## Hydrogen peroxide stress in the Pseudomonas aeruginosa epidemic isolate LESB58 (1 to 197 of 593)

Hydrogen peroxide imposes oxidative stress by damaging proteins, lipids and DNA, and bacteria answer with peroxidases, superoxide dismutases and repair systems. LESB58, a Liverpool epidemic strain isolate from cystic fibrosis, was treated with 2 mM hydrogen peroxide for 2 h. It was compared with untreated cells harvested at the same time.

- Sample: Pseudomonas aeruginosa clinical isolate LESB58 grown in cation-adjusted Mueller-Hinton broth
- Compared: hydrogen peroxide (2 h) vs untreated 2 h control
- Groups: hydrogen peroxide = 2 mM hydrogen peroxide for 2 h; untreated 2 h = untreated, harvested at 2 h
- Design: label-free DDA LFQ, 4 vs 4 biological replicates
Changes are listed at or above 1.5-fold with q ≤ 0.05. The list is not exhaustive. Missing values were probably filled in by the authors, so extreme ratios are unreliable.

Of 2850 proteins compared, 378 were higher and 215 lower in “hydrogen peroxide” than in “untreated 2 h”.

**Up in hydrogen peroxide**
Acyl-homoserine lactone acylase PvdQ (pvdQ): 86x, q=1e-05; UPI0001890027: 73x, q=0.0002; Probable hemin degrading factor (PA4709): 53x, q=2e-05; UPI000188FE5A: 35x, q=0.002; Chitin-binding protein CbpD (cbpD): 26x, q=4e-07; Probable short-chain dehydrogenase (PA5150): 24x, q=0.0005; UPI000188FC9F: 23x, q=0.001; Organic hydroperoxide resistance protein (ohr): 21x, q=8e-05; UPI0002CA1FB4: 20x, q=0.0003; UPI0003D5AC24: 17x, q=0.002; UPI0003D5F965: 17x, q=0.008; Carboxymuconolactone decarboxylase-like domain-containing protein (PA0565): 16x, q=6e-05; FAD-binding FR-type domain-containing protein (PA2033): 15x, q=1e-05; Probable binding protein component of ABC transporter (PA4496): 13x, q=0.0002; UPI0000E8CF49: 13x, q=3e-05; UPI000188FA79: 12x, q=5e-06; UPI000188FCA0: 10x, q=0.0001; Lipoprotein (PA5359): 9.7x, q=0.002; Amidohydrolase 3 domain-containing protein (PA2448): 9.3x, q=5e-05; UspA domain-containing protein (PA4328): 9.1x, q=0.0004; UPI000188FF0C: 9x, q=0.01; UPI000188FE58: 9x, q=0.0003; Lipoprotein (PA0062): 8.7x, q=0.002; ABC transporter substrate-binding protein (PA3250): 8.7x, q=0.0002.
FAD/NAD(P)-binding domain-containing protein (PA2691): 8.6x, q=0.001; (S)-ureidoglycine aminohydrolase cupin domain-containing protein (PA5314): 7.9x, q=0.0006; Secreted protein (PA2433): 7.8x, q=0.03; Superoxide dismutase [Mn] (sodA): 7.6x, q=0.0001; Uncharacterized protein PA3922 (PA3922): 7.4x, q=6e-05; Phosphocarrier protein HPr (ptsH): 7.4x, q=0.003; GP-PDE domain-containing protein (PA4792): 7.2x, q=0.01; Virginiamycin B lyase (PA0468): 6.6x, q=0.002; Thioredoxin peroxidase (PA0848): 6.4x, q=7e-07; Chloroperoxidase (cpo): 6.4x, q=0.0002; HotDog ACOT-type domain-containing protein (PA0449): 6.3x, q=1e-07; O-methyltransferase (PA1402): 6.3x, q=0.01; Heme-transport protein, PhuT (phuT): 6.1x, q=2e-05; UPI000188FF3B: 6.1x, q=0.008; Methionine ABC transporter substrate-binding protein (PA3931): 6x, q=0.0002; Probable oxidoreductase (PA1500): 5.9x, q=0.002; Osmotically-inducible protein Y (PA4739): 5.7x, q=5e-06; Metallo-beta-lactamase domain-containing protein (PA3969): 5.6x, q=0.0007; UPI0003D59687: 5.4x, q=0.001; Leucine dehydrogenase (ldh): 5.3x, q=0.0004; DUF2796 domain-containing protein (PA4063): 5.2x, q=0.001; Alkyl hydroperoxide reductase subunit F (ahpF): 5.1x, q=1e-07; PepSY domain-containing protein (PA2659): 5.1x, q=1e-05; Type 4 fimbrial biogenesis protein PilX (pilX): 5x, q=0.01.
Uncharacterized protein PA5481 (PA5481): 5x, q=2e-05; DUF465 domain-containing protein (PA4611): 4.9x, q=4e-06; SnoaL-like domain-containing protein (PA1817): 4.9x, q=0.003; Saccharopine dehydrogenase NADP binding domain-containing protein (PA4362): 4.9x, q=0.002; Repressor, PtrB (ptrB): 4.8x, q=0.01; Beta-lactamase (ampC): 4.8x, q=0.002; Phenazine biosynthesis protein PhzD2 (phzD2/phzD1): 4.8x, q=0.05; 2-methylcitrate dehydratase (prpD): 4.8x, q=2e-05; Catalase (katB): 4.7x, q=0.0003; Putrescine/agmatine-binding protein (PA2592): 4.7x, q=0.05; Methyltransferase domain-containing protein (PA2034): 4.7x, q=0.003; Thioredoxin reductase (trxB2): 4.6x, q=0.0003; Large ribosomal subunit protein bL31B (rpmE2): 4.5x, q=0.0007; Dienelactone hydrolase domain-containing protein (PA1166): 4.5x, q=0.02; Azurin (azu): 4.5x, q=1e-05; Glutathione S-transferase (PA1466): 4.4x, q=0.0002; Amino acid (Lysine/arginine/ornithine/histidine/octopine) ABC transporter periplasmic binding protein (PA5153): 4.4x, q=0.0002; dTDP-Rha:alpha-D-Gal-diphosphoundecaprenol alpha-1,3-rhamnosyltransferase (pslC): 4.3x, q=0.04; Flavohemoprotein (hmp): 4.2x, q=0.005; Cyclohexadienyl dehydratase (pheC): 4x, q=0.03; Alkyl hydroperoxide reductase C (ahpC): 4x, q=4e-07; Dipeptide-binding protein (PA4500): 4x, q=1e-05; DUF411 domain-containing protein (PA4714): 3.9x, q=0.001; Uncharacterized protein (PA2668): 3.9x, q=0.004.
Methyl-accepting chemotaxis protein McpB (mcpB): 3.9x, q=0.0002; Uncharacterized protein (PA2184): 3.8x, q=0.006; Probable chemotaxis transducer (PA2573): 3.8x, q=0.0005; UPF0313 protein PA4928 (PA4928): 3.8x, q=0.01; UPI000188FF3D: 3.8x, q=0.001; RcnB family protein (PA2562): 3.6x, q=0.0004; High-affinity zinc uptake system protein ZnuA (PA5498): 3.6x, q=0.002; PslH (pslH): 3.6x, q=0.003; Citronellyl-CoA dehydrogenase involved in catabolism of citronellol (atuD): 3.6x, q=0.002; Probable nicotinate-nucleotide adenylyltransferase (nadD): 3.5x, q=0.0005; Cyanide insensitive terminal oxidase (cioA): 3.4x, q=0.0001; Glucose/Sorbosone dehydrogenase domain-containing protein (PA1112): 3.4x, q=0.01; Immunity protein Imm33 domain-containing protein (PA2504): 3.4x, q=0.004; Probable binding protein component of ABC iron transporter PA5217 (PA5217): 3.3x, q=1e-05; Probable pyridoxamine 5'-phosphate oxidase (phzG1): 3.3x, q=0.002; UPF0229 protein PA0587 (PA0587): 3.3x, q=2e-05; DUF2934 domain-containing protein (PA2161): 3.3x, q=0.02; asparagine synthase (glutamine-hydrolyzing) (PA3459): 3.3x, q=7e-05; Uncharacterized protein (PA1530): 3.3x, q=0.003; Probable two-component response regulator (PA0179): 3.2x, q=0.01; OhrR (ohrR): 3.2x, q=0.0003; L-arginine-binding protein (aotJ): 3.2x, q=4e-05; Retropepsin-like aspartic endopeptidase domain-containing protein (PA0462): 3.2x, q=0.0003; Catalase A (katA): 3.2x, q=6e-06.
Terminase (PA2868): 3.2x, q=0.006; DUF1090 domain-containing protein (PA0542): 3.2x, q=0.04; HTH gntR-type domain-containing protein (PA4132): 3.2x, q=0.002.

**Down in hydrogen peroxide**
Secreted exoenzyme S (exoS): 100x, q=8e-05; ferroxidase (PA4880): 51x, q=0.0003; Adenylate cyclase ExoY (exoY): 48x, q=1e-05; Translocator outer membrane protein PopD (popD): 32x, q=0.001; Type III secretion outer membrane protein PopN (popN): 23x, q=0.0007; cytochrome-c oxidase (ccoN2): 15x, q=0.002; anthranilate synthase (phzE1): 14x, q=0.008; Type III secretion protein PcrV (pcrV): 14x, q=0.001; Probable MFS dicarboxylate transporter (PA5530): 13x, q=0.0007; Translocator protein PopB (popB): 13x, q=1e-05; tRNA 5-carboxymethoxyuridine methyltransferase (cmoM): 12x, q=0.006; Type 3 secretion system chaperone PscG (pscG): 11x, q=0.001; Uncharacterized protein PA0392 (PA0392): 11x, q=0.002; Type IV major pilin protein PilA (pilA): 11x, q=0.03; Exoenzyme T (exoT): 11x, q=4e-05; Anthranilate synthase component 2, pyocyanine specific (phnB): 11x, q=0.003; Transcriptional antiactivator ExsD (exsD): 10x, q=1e-05; Ribosomal RNA large subunit methyltransferase F (rlmF): 8.7x, q=0.03; Type 3 secretion system chaperone PscE (pscE): 8.2x, q=0.01; ATP synthase subunit c (atpE): 7.8x, q=3e-05; Lipopolysaccharide heptosyltransferase 1 (waaC): 7.8x, q=0.01; SH3b domain-containing protein (PA4154): 6.9x, q=0.007; L-2,4-diaminobutyrate:2-ketoglutarate 4-aminotransferase, PvdH (pvdH): 6.7x, q=0.02; Type 3 secretion system needle filament protein (sctF): 6.6x, q=0.04.
Succinate dehydrogenase hydrophobic membrane anchor subunit (sdhD): 6.5x, q=0.004; Histidine phosphatase family protein (PA1831): 6.5x, q=0.01; TerC family protein (PA1170): 6.3x, q=0.0009; Transcriptional anti-antiactivator ExsC (exsC): 5.8x, q=0.008; Probable permease of ABC sugar transporter (PA3189): 5.8x, q=0.004; Probable c-type cytochrome (PA4619): 5.7x, q=0.0002; Precorrin-8X methylmutase (cobH): 5.5x, q=0.002; Uncharacterized protein (PA2728): 5.3x, q=0.03; Regulatory protein PcrH (pcrH): 5.3x, q=6e-05; Probable sulfite or nitrite reductase (PA4130): 5.2x, q=0.003; Sec-independent protein translocase protein TatC (tatC): 5.2x, q=0.01; Uncharacterized protein (PA1702): 5x, q=0.006; Probable transcriptional regulator (PA3094): 4.9x, q=0.05; Toxin protein Tse5 (tse5): 4.8x, q=5e-05; Type III secretory apparatus protein PcrD (pcrD): 4.7x, q=0.002; Putative quercetin 2,3-dioxygenase PA1205 (PA1205): 4.6x, q=0.03; Translocation protein in type III secretion (pscP): 4.5x, q=0.009; Probable ATP-binding component of ABC transporter (PA5376): 4.5x, q=0.006; Protein FdhE homolog (fdhE): 4.5x, q=0.001; Peptidase M48 domain-containing protein (PA0277): 4.4x, q=0.04; Type 3 secretion system ATPase (PA1697): 4.4x, q=0.001; Type 3 secretion system stator protein (pscL): 4.4x, q=0.03; Efflux pump membrane transporter (mexD): 4.2x, q=0.003; Succinate dehydrogenase cytochrome b556 subunit (sdhC): 4.2x, q=8e-05.
uroporphyrinogen-III C-methyltransferase (PA0510): 4.1x, q=0.003; Major outer membrane lipoprotein (oprI): 3.9x, q=2e-05; Flagellar protein FlgN (PA3352): 3.9x, q=0.03; Probable thioesterase (PA2411): 3.8x, q=0.003; Haem-binding uptake Tiki superfamily ChaN domain-containing protein (PA4705): 3.7x, q=0.02; Type VI secretion system lipoprotein TssJ (PA0080): 3.6x, q=0.02; Cell division protein FtsL (ftsL): 3.6x, q=0.01; Probable chaperone (PA3842): 3.6x, q=0.0003; Uncharacterized protein (PA3892): 3.5x, q=0.02; Uncharacterized protein (PA5273): 3.3x, q=0.005; Probable AMP-binding enzyme (PA2555): 3.2x, q=0.005; Lipoprotein (pscJ): 3.2x, q=0.007; High-affinity branched-chain amino acid transport system permease protein BraE (braE): 3.1x, q=0.008; Selenium metabolism membrane protein YedE/FdhT (PA3631): 3.1x, q=0.03; DUF808 domain-containing protein (PA1857): 3x, q=0.04; Type VI secretion system spike protein VgrG1a (vgrG1a): 3x, q=0.05; Type VI secretion system contractile sheath large subunit (PA1658): 3x, q=0.03; Type III export apparatus protein (pscB): 3x, q=0.01; 2-heptyl-4(1H)-quinolone synthase subunit PqsC (pqsC): 2.8x, q=0.0007; DUF2802 domain-containing protein (PA1465): 2.8x, q=0.02; DUF2135 domain-containing protein (PA4492): 2.8x, q=0.04; Probable chemotaxis transducer (PA4290): 2.7x, q=0.02; 3-dehydroquinate dehydratase 1 (aroQ1): 2.6x, q=8e-05; Probable sodium/hydrogen antiporter (PA3660): 2.6x, q=0.007.
Nucleoside triphosphate pyrophosphohydrolase (PA0935): 2.6x, q=0.005; Lipopolysaccharide biosynthetic protein LpxO2 (lpxO2): 2.6x, q=0.02; Phosphate regulon sensor protein PhoR (phoR): 2.6x, q=0.03; HotDog ACOT-type domain-containing protein (PA5519): 2.6x, q=0.02; Molybdopterin synthase sulfur carrier subunit (moaD): 2.5x, q=0.007; cytochrome-c oxidase (ccoN1): 2.4x, q=0.0007; Lipoprotein NlpD/LppB homolog (PA3623): 2.4x, q=0.002; tRNA U34 carboxymethyltransferase (cmoB): 2.4x, q=0.04; Secretion protein MttC (mttC): 2.4x, q=0.04; Transcription factor AmrZ (amrZ): 2.4x, q=0.02; Fumarate hydratase class I (PA4333): 2.4x, q=1e-05; Glutaredoxin (grx): 2.4x, q=0.002; Flagellar L-ring protein (flgH): 2.4x, q=0.02; Exo-alpha-sialidase (PA5136): 2.3x, q=0.006; Ribosomal protein L11 methyltransferase (prmA): 2.3x, q=0.002; Probable Resistance-Nodulation-Cell Division (RND) efflux membrane fusion protein (PA4374): 2.3x, q=0.003; exaC: 2.3x, q=0.003; Pyruvate dehydrogenase complex repressor (PA4769): 2.3x, q=0.009; Peptidyl-prolyl cis-trans isomerase (slyD): 2.2x, q=0.02; Glycerol-3-phosphate acyltransferase (plsB): 2.2x, q=0.009; Ribosome maturation factor RimM (rimM): 2.2x, q=0.0009; Uncharacterized protein (PA4579): 2.2x, q=0.003; Toxin protein Tse4 (tse4): 2.2x, q=0.01; Metallo-beta-lactamase domain-containing protein (PA4200): 2.2x, q=0.003.
Putative zinc metalloprotease PA3649 (PA3649): 2.2x, q=0.01; Type VI secretion system component TssF1 (tssF1): 2.2x, q=0.006.

Defences against oxidants rise, including organic hydroperoxide resistance protein Ohr, manganese superoxide dismutase and glutathione peroxidase. The type III secretion system falls sharply, from the effectors ExoS, ExoT and ExoY to the translocators PopB, PopD and PcrV and the regulators ExsC and ExsD. Several strongly raised proteins are encoded only in the epidemic strain's accessory genome, which includes prophages, and carry no functional names.